Title: CTHT_0015140 Acetyl-CoA hydrolase in Chaetomium thermophilum

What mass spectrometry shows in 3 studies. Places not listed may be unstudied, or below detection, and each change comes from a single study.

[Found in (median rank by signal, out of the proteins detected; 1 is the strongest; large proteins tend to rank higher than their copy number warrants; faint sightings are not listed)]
mycelium | rank 35 of 3700 (1 study)
cultured cells | rank 170 of 5000 (1 study)

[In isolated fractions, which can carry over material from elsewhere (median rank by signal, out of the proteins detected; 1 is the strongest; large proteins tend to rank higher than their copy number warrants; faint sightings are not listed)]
cultured cells, high-molecular-weight SEC fractions | rank 150 of 3000 (1 study)